**Aspartic proteinase (LOC100785602), Glycine max**

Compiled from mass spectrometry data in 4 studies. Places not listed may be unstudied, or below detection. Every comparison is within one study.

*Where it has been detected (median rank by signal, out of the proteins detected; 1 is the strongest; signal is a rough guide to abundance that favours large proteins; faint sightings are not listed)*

alternative protein food; no. 1200 of 4300 (1 study)
leaf; no. 1500 of 4500 (2 studies, 1000 to 2000)
root; no. 3200 of 5500 (1 study)